## PON1 – Serum paraoxonase/arylesterase 1, Homo sapiens [P27169]

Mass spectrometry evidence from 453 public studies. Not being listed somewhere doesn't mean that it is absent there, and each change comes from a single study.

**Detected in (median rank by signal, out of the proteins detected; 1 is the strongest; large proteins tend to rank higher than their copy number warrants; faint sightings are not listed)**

* surgical drain fluid | #73 of 1700 (1 study)
* mural thrombus | #91 of 1700 (1 study)
* drain fluid | #95 of 1500 (1 study)
* intervertebral disc | #93 of 1400 (1 study)
* follicular fluid | #71 of 590 (2 studies, 64 to 78)
* wound fluid | #96 of 750 (1 study)
* aortic valve | #220 of 3800 (1 study)
* blood serum | #63 of 310 (37 studies, middle half 57 to 74)
* gingival crevicular fluid (Homo sapiens with microbial community) | #180 of 2500 (1 study)
* femoral artery | #220 of 3600 (1 study)
* synovial fluid | #67 of 310 (3 studies, 63 to 71)
* exhaled breath condensate | #63 of 270 (1 study)
* platelet-rich fibrin | #52 of 180 (1 study)
* blood plasma | #70 of 320 (78 studies, middle half 61 to 88)
* primary hepatocytes | #290 of 4900 (3 studies, 130 to 310)
* liver metastasis | #360 of 7000 (1 study)
* blood plasma (Homo sapiens with Severe acute respiratory syndrome coronavirus 2) | #78 of 290 (1 study)
* intervertebral disc (Homo sapiens with Mycobacterium tuberculosis) | #170 of 1400 (1 study)
* carotid atherosclerotic plaque | #260 of 3000 (2 studies, 120 to 390)
* seroma fluid | #68 of 210 (1 study)
* sonicate fluid | #220 of 1900 (2 studies, 210 to 230)
* exhaled breath condensate (Homo sapiens with Mycobacterium tuberculosis) | #85 of 240 (1 study)
* carotid artery | #260 of 2200 (1 study)
* liver perfusate | #81 of 170 (1 study)
* lymph node perfusate | #240 of 1500 (1 study)
* cerebrospinal fluid | #180 of 720 (31 studies, middle half 150 to 210)
* liver | #460 of 4700 (21 studies, middle half 400 to 590)
* amniotic fluid | #280 of 1700 (2 studies, 220 to 340)
* hepatocytes | #400 of 3500 (7 studies, 320 to 630)
* cord blood plasma | #87 of 150 (1 study)
* blood | #230 of 950 (3 studies, 120 to 240)
* cerebrospinal fluid (Homo sapiens with Streptococcus pneumoniae) | #100 of 160 (1 study)
* aqueous humor | #220 of 740 (6 studies, 160 to 350)
* epithelium overlying fibroblastic foci | #420 of 2500 (1 study)
* mitral valve | #370 of 1900 (2 studies, 240 to 490)
* hepatocyte spheroids | #480 of 3200 (3 studies, 460 to 750)
* bile duct | #600 of 4600 (1 study)
* infected red blood cells (Plasmodium falciparum with Homo sapiens) | #400 of 1900 (1 study)
* kidney perfusate | #160 of 310 (1 study)
* liver spheroids | #620 of 3700 (2 studies, 550 to 700)
* vitreous humor | #260 of 640 (3 studies, 54 to 300)
* bronchoalveolar lavage fluid | #460 of 1900 (4 studies, 290 to 1200)
* bile | #480 of 2000 (2 studies, 250 to 720)
* breast | #600 of 2600 (5 studies, 410 to 2900)
* metastatic pancreatic ductal adenocarcinoma tumor | #1000 of 7000 (1 study)
* synovial membrane | #1000 of 7000 (1 study)
* nasal secretions | #500 of 1400 (1 study)
* cerebral thrombus | #310 of 530 (1 study)
* ECRF24 cells | #790 of 3300 (1 study)
* subcutaneous adipose tissue | #760 of 3100 (4 studies, 460 to 1400)
* naive T cells | #1100 of 5400 (1 study)
* abdominal aorta | #370 of 600 (1 study)
* visceral adipose tissue | #720 of 2300 (3 studies, 350 to 770)
* ovary | #730 of 2300 (1 study)
* adrenal gland | #1200 of 6300 (3 studies, 1000 to 1900)
* uterine fluid | #830 of 2400 (1 study)
* arterial media | #440 of 670 (1 study)
* lymph node | #770 of 2000 (1 study)
* anus | #910 of 2600 (1 study)
* sural nerve | #560 of 920 (1 study)
* tear fluid | #960 of 2700 (6 studies, 480 to 1200)
* embryo | #640 of 1200 (1 study)
* skin | #1000 of 3200 (10 studies, middle half 790 to 1400)
* exocrine pancreas parenchyma | #1400 of 5900 (1 study)
* thoracic aorta | #1600 of 6800 (1 study)
* lung | #1100 of 3400 (7 studies, 490 to 4500)
* muscle-tendon tissue | #1100 of 3000 (1 study)
* gingival crevicular fluid | #580 of 880 (1 study)
* dermal interstitial fluid | #600 of 900 (1 study)
* thyroid | #910 of 2000 (2 studies, 890 to 920)
* tonsil | #1200 of 3600 (2 studies, 530 to 1900)
* paraganglioma | #1200 of 3500 (1 study)
* maternal-fetal contact region | #720 of 1200 (1 study)
* oral squamous cell carcinoma | #1400 of 4600 (1 study)
* left atrium | #1500 of 5300 (1 study)
* craniopharyngioma | #1300 of 3600 (1 study)
* pancreatic neuroendocrine neoplasm | #1800 of 7000 (1 study)
* right atrium | #1600 of 5200 (2 studies, 1300 to 1800)
* olfactory mucosa | #1300 of 3300 (1 study)
* transplanted colon organoids | #1800 of 6700 (1 study)
* anterior lens capsule | #1700 of 5500 (1 study)
* colon organoids | #2000 of 7500 (1 study)
* kidney tubulointerstitium | #1900 of 6800 (1 study)
* glioblastoma | #1500 of 4300 (2 studies, 890 to 2100)
* thrombus | #980 of 1800 (2 studies, 770 to 1200)
* metastatic tumor | #1100 of 2100 (1 study)
* colon goblet cells | #1900 of 6800 (1 study)
* lung tumor | #1900 of 5700 (4 studies, 1200 to 2200)
* pancreatic tumor | #1800 of 5100 (4 studies, 1300 to 2900)
* monocyte-derived macrophages | #1600 of 4000 (2 studies, 1300 to 1900)
* ovarian carcinoma | #1700 of 4400 (1 study)
* ovarian tumor | #2100 of 7300 (3 studies, 1900 to 4200)
* tumor | #2000 of 6200 (1 study)
* pancreatic tumor stroma | #1100 of 1900 (1 study)
* right atrial appendage | #1600 of 3900 (1 study)
* teratoma | #1500 of 3400 (1 study)
* soleus muscle | #1800 of 4700 (2 studies, 1800 to 1900)
* appendix | #1200 of 2000 (1 study)
* pancreatic stroma | #2000 of 5300 (1 study)
* myocardium | #2100 of 6000 (1 study)
* skeletal muscle | #1700 of 4200 (5 studies, 1100 to 3600)
* left ventricle myocardium | #1400 of 2700 (1 study)
* placenta | #1400 of 2500 (1 study)
* skull bone marrow | #1800 of 4300 (1 study)
* HepaRG cells | #1400 of 2400 (1 study)
* heart | #1900 of 4400 (3 studies, 1200 to 2900)
* 22Rv1 cells | #2200 of 6000 (2 studies, 1600 to 2800)
* blood platelets | #1700 of 3700 (2 studies, 1500 to 1900)
* melanoma | #2300 of 6100 (2 studies, 1800 to 2800)
* adrenal medulla | #1400 of 2400 (1 study)
* glioblastoma tumor | #1600 of 3100 (1 study)
* HPB-ALL cells | #1700 of 3200 (1 study)
* pleura | #2200 of 5500 (1 study)
* left ventricle | #2100 of 5000 (5 studies, 1900 to 3400)
* colon | #1700 of 3300 (4 studies, 410 to 2300)
* tumor interstitial fluid | #1400 of 2200 (1 study)
* colon submucosa/wall | #1700 of 3000 (1 study)
* colon mucosa | #2000 of 3700 (4 studies, 1700 to 2100)
* meninges | #1600 of 2400 (1 study)
* head and neck squamous cell carcinoma tumor | #3200 of 9200 (1 study)
* skull | #2400 of 5100 (1 study)
* heart left ventricle | #2800 of 6800 (2 studies, 2300 to 3300)
* right ventricle myocardium | #1800 of 2600 (1 study)
* thyroid gland | #2300 of 4100 (2 studies, 1800 to 2700)
* medulloblastoma | #3200 of 7700 (2 studies, 2600 to 3700)
* esophagus | #2500 of 4700 (2 studies, 2100 to 2900)
* interventricular septum | #2700 of 5400 (1 study)
* platelets | #2300 of 3500 (2 studies, 2100 to 2400)
* breast tumor | #2600 of 4500 (4 studies, 1200 to 4000)
* nasal mucosa | #2500 of 4000 (1 study)
* stratum corneum | #2400 of 3500 (1 study)
* peripheral blood mononuclear cells | #3300 of 6500 (2 studies, 2600 to 4000)
* colorectal tumor | #2900 of 5100 (4 studies, 2000 to 3900)
* medulloblastoma tumor | #3800 of 8300 (1 study)
* prostate | #3000 of 4700 (2 studies, 1300 to 4700)
* jejunal mucosa | #3500 of 6400 (1 study)
* Ewing sarcoma xenograft tumors (Homo sapiens with Mus musculus) | #3300 of 5600 (1 study)
* pelvis | #3500 of 5400 (1 study)
* vertebra | #3600 of 5700 (1 study)
* neutrophils | #3400 of 5000 (1 study)
* cerebral cortex | #3700 of 5600 (1 study)
* vertebra bone marrow | #3700 of 5400 (1 study)
* colorectal cancer organoids | #4200 of 6400 (1 study)
* brain | #4400 of 6300 (1 study)
* prefrontal cortex | #6000 of 8500 (1 study)

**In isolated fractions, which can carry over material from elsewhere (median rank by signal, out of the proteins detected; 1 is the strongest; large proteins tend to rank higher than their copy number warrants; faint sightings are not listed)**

* blood plasma, HDL | #8 of 200 (1 study)
* blood plasma, extracellular vesicles (Homo sapiens with Leishmania infantum) | #31 of 300 (1 study)
* blood serum, extracellular vesicles | #52 of 580 (2 studies, 51 to 54)
* platelet-rich fibrin bioink secretome, secretome | #26 of 130 (1 study)
* liver, microsomes | #150 of 3800 (1 study)
* blood plasma, extracellular vesicles | #71 of 740 (12 studies, middle half 46 to 120)
* ascites, soluble fraction | #52 of 380 (1 study)
* blood plasma, depleted of abundant proteins | #66 of 540 (36 studies, middle half 52 to 87)
* CD4+ T cells, cell surface | #59 of 420 (1 study)
* ascites, extracellular vesicles | #120 of 1600 (2 studies, 69 to 180)
* blood serum, depleted of abundant proteins | #66 of 440 (17 studies, middle half 46 to 83)
* blood serum, pH 3 detergent phase fraction | #38 of 140 (1 study)
* blood serum, extracellular vesicles (Homo sapiens with Mycobacterium tuberculosis) | #64 of 390 (1 study)
* blood serum, pH 7 detergent phase fraction | #44 of 170 (1 study)
* kidney machine perfusate, depleted of abundant proteins | #87 of 600 (1 study)
* cerebrospinal fluid, bead-enriched fraction | #130 of 880 (1 study)
* ascites, depleted of abundant proteins | #87 of 420 (1 study)
* cerebrospinal fluid, extracellular vesicles | #160 of 1300 (1 study)
* amniotic fluid, extracellular vesicles | #270 of 3400 (3 studies, 130 to 940)
* pericardial fluid, depleted of abundant proteins | #96 of 380 (1 study)
* bone marrow, extracellular vesicles | #170 of 950 (1 study)
* carotid atherosclerotic plaque, extracellular vesicles | #190 of 980 (2 studies, 160 to 210)
* cerebrospinal fluid, depleted of abundant proteins | #230 of 1500 (2 studies, 220 to 240)
* PC-3 cells, extracellular vesicles | #380 of 3600 (1 study)
* leukocyte- and platelet-rich fibrin, culture medium | #200 of 900 (1 study)
* hemodialysis filter membrane eluate, eluate | #210 of 1000 (1 study)
* platelets, secretome | #290 of 1900 (1 study)
* blood plasma, perchloric acid-soluble fraction | #190 of 660 (1 study)
* liver, low-speed pellet | #490 of 3600 (1 study)
* primary hepatocytes, culture medium | #250 of 870 (1 study)
* breast adipose tissue, extracellular vesicles | #420 of 2300 (1 study)
* liver, RIPA-soluble fraction | #480 of 2200 (1 study)
* liver, RIPA-insoluble fraction | #400 of 1600 (1 study)
* skin, cellular extract | #430 of 1500 (1 study)
* mesenchymal stromal cells, extracellular vesicles | #600 of 2200 (1 study)

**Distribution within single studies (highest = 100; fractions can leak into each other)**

* hepatocytes 100, Kupffer cells 4
* HPB-ALL cells 100, TMD5 cells 14, ALL-SIL cells 12, COG-LL-319h cells 11, down to NALM-6 cells 6
* fractions of aorta: anion exchange early peak 100, anion exchange late peak 64, whole extract 22

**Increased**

* 22Rv1 prostate cancer cells vs benign RWPE-1 cells, both in MEM, in human 22Rv1 prostate cancer cells vs human RWPE-1 benign prostate epithelial cells: quantified only in 22Rv1 (n=3)
* severe calcific aortic stenosis vs non-stenotic controls, in aortic valve tissue from human patients: 2.2-fold (n=9)
* MIS-C fully recovered vs MIS-C acute stage, in blood plasma of children: 2.1-fold (n=8)
* hypermobile Ehlers-Danlos syndrome vs healthy control, in human blood serum (undepleted): 1.7-fold (n=32)
* subarachnoid hemorrhage vs control, in cerebrospinal fluid from human patients: 2.1-fold (n=4)
* aneurysm tissue without thrombus vs control aorta, in infrarenal abdominal aorta tissue from human adults: 16-fold (n=5)
* hepatocellular carcinoma vs intrahepatic cholangiocarcinoma on normal liver, in fresh-frozen tumour tissue from patients with liver or bile duct cancers: 4.3-fold (n=6)
* signet ring carcinoma cells vs non-cancerous epithelial cells, in laser-microdissected cells from formalin-fixed prostate tissue of a patient with signet ring cell carcinoma: 2.5-fold (n=3)
* day 8 vs day 0 of neuronal induction, 3D culture, in human ReNcell neural stem cells differentiated into neurons: 2-fold (n=2)
* day 18 vs day 0 of neuronal induction, 3D culture, in human ReNcell neural stem cells differentiated into neurons: 2.3-fold (n=2)
* 7 days after wounding vs 1 day after wounding, in full-thickness skin biopsies from leg wounds of healthy older adults: 1.5-fold (n=14)
* CKD stage 5 vs healthy controls, in urine of adult people: 30-fold (n=6)
* recipients 4 weeks after transplantation vs donors before transplantation, in urine of people in living kidney transplantation: 1.8-fold (n=23)
* reconditioning with whole blood vs decellularized, in tissue-engineered human veins: 5.9-fold (n=15)

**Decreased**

* adrenocortical tumour vs normal adrenal tissue, in adrenal gland tissue from children: 2-fold (n=32)
* biliary atresia vs healthy controls, in blood plasma of infants: 1.5-fold (n=9)
* MIS-C acute stage vs febrile viral infection, in blood plasma of children: 2-fold (n=16)
* severe vs mild COVID-19, in extracellular vesicles isolated from human blood plasma: 1.7-fold (n=8)
* ARDS vs healthy controls, in serum from human adults: 2.5-fold (n=5)
* ventilator-associated pneumonia vs healthy controls, in serum from human adults: 1.6-fold (n=4)
* triple-negative breast tumor vs matched adjacent non-tumor tissue, in surgically resected breast tissue from patients with triple-negative breast cancer: 6.1-fold (n=9)
* complicated lesion vs atheromatous plaque, in human carotid artery tissue: 5.4-fold (n=5)
* primary colorectal carcinoma vs normal adjacent mucosa, in colon tissue of patients with metastatic colorectal cancer: 2.8-fold (n=4)
* leakage vs no leakage on postoperative day 4, in postoperative abdominal drain fluid of patients after gastrointestinal surgery, postoperative day 4: 2.9-fold (n=8)
* neoplastic parenchyma vs histologically healthy acinar parenchyma, in microdissected parenchymal regions of pancreas from pancreatic ductal adenocarcinoma patients: 17-fold (n=9)
* SARS-CoV infection (48 h) vs mock, in human Huh7 hepatoma cells: 1.5-fold (n=3)
* hepatocellular carcinoma tumor vs adjacent non-tumor tissue, in liver tissue from patients with hepatocellular carcinoma: 3-fold (n=124)
* hepatocellular carcinoma tumor vs matched adjacent non-tumor tissue, in liver tissue of hepatocellular carcinoma patients: 2.2-fold (n=8)
* lymphocyte-rich hepatocellular carcinoma vs adjacent normal tissue, in formalin-fixed paraffin-embedded liver tissue from patients with hepatocellular carcinoma: 2.5-fold (n=13)
* severe alcohol-related hepatitis vs healthy liver, in RIPA-soluble protein fraction of human liver tissue: 4.7-fold (n=11)
* severe alcohol-related hepatitis vs alcohol-related cirrhosis, in RIPA-soluble protein fraction of human liver tissue: 2.4-fold (n=12)
* severe alcohol-related hepatitis vs healthy liver, in RIPA-insoluble protein fraction of human liver tissue: 7.2-fold (n=11)
* severe alcohol-related hepatitis vs alcohol-related cirrhosis, in RIPA-insoluble protein fraction of human liver tissue: 4.3-fold (n=11)
* lung adenocarcinoma vs matched adjacent normal lung, in surgically resected lung tissue from lung adenocarcinoma patients: 2.4-fold (n=22)
* lung tumor vs normal tumor-adjacent tissue, in lung tissue of non-small cell lung cancer patients: 1.7-fold (n=25)
* day 8 vs day 0 of neuronal induction, 2D culture, in human ReNcell neural stem cells differentiated into neurons: 7.3-fold (n=2)
* day 18 vs day 0 of neuronal induction, 2D culture, in human ReNcell neural stem cells differentiated into neurons: 3.5-fold (n=2)

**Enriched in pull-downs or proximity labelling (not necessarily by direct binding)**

* streptolysin O pull-down vs GFP pull-down, 10% plasma, in pooled human plasma affinity-enriched on Strep-Tactin resin with a tagged bait: 2.7-fold (n=3, technical repeats)
* UV photo-crosslinked vs non-crosslinked, in human serum proteins bound to EndoTAG-1 liposomes: 2.2-fold (n=6, technical repeats)
* guanidine-extracted ECM-enriched fraction vs tissue lysis buffer soluble fraction, in engineered vascular tissues (fibrin-based 3D hydrogels) from primary human aortic smooth muscle cells, deglycosylated: 8.4-fold (n=7)
* anti-Protrudin immunoprecipitation vs no-antibody control, in immunoprecipitates from DSP-crosslinked human HCT116 cells: quantified only in Protrudin IP (n=3)
* PLPBP co-immunoprecipitation vs control IgG, in co-immunoprecipitations from human HEK293 cells: quantified only in PLPBP IP (n=4)
* VPS72 antibody IP vs GFP antibody IP, in native mononucleosome chromatin immunoprecipitates from human HEK293T cells: quantified only in VPS72 IP (n=2)
* anti-PCGF6 pull-down vs rabbit IgG, DMSO-treated cells, in RIME pull-downs from human OCI-Ly7 lymphoma cells: quantified only in PCGF6 DMSO (n=4)

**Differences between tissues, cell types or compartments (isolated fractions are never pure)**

* anion exchange late peak vs protein extract, in guanidine-HCl extracts of thoracic aortic aneurysm tissue from patients: 3-fold higher (n=3)
* anion exchange early peak vs protein extract, in guanidine-HCl extracts of thoracic aortic aneurysm tissue from patients: 4.6-fold higher (n=3)
* EV-rich SEC fraction vs bulk protein SEC fraction, in Homo sapiens ascites: 2.6-fold lower (n=12)
* immune-enriched vs tumor-enriched cellular neighborhood, in archival FFPE triple-negative breast cancer tissue, laser-microdissected cellular neighborhoods: 4.3-fold higher (n=4)
* cerebrospinal fluid vs blood plasma, medulloblastoma patients, in Homo sapiens extracellular vesicles: 6.1-fold lower (n=3)
* fibroblastic foci vs IPF alveoli, in laser-capture microdissected formalin-fixed lung tissue from humans: 84-fold lower (n=12)
* liver sinusoidal endothelial cells vs hepatocytes, in Homo sapiens: quantified only in Hepatocytes (n=3)
* stroma vs tumor epithelium, in Homo sapiens: 4.7-fold higher (n=15)
* red blood cells vs dermal interstitial fluid, in Homo sapiens: 190-fold lower (n=5)
* skull vs pelvis, in Homo sapiens: 1.8-fold higher (n=15)
* skull vs vertebra, in Homo sapiens: 1.9-fold higher (n=15)
* subacromial bursa vs supraspinatus tendon, in Homo sapiens: 1.9-fold lower (n=7)